Arabidopsis thaliana Microtubule-associated protein 70-1 (MAP70.1) [Q9C9X0]

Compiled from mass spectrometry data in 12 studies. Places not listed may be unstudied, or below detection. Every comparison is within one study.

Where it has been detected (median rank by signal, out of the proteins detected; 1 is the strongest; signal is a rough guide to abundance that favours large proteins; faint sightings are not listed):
  whole plant: rank 1700 of 8500 (2 studies, 1500 to 2000)
  seedling: rank 2000 of 6100 (5 studies, 640 to 3600)
  leaf: rank 1600 of 3600 (2 studies, 1300 to 2000)
  cell suspension culture: rank 3000 of 4800 (1 study)
  root: rank 3700 of 6200 (2 studies, 2800 to 4600)